Title: LOC106579217 – H1 histone family, member 0 like 1, Salmo salar

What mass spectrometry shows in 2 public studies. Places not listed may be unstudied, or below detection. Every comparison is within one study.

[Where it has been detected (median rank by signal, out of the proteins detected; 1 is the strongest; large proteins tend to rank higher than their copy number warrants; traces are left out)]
- telencephalon: rank 1200 of 9700 (1 study)
- pituitary gland: rank 1200 of 9400 (1 study)
- skin mucus: rank 380 of 860 (1 study)
- cerebellum: rank 2800 of 9300 (1 study)
- optic tectum: rank 3400 of 9400 (1 study)
- medulla oblongata: rank 6200 of 9100 (1 study)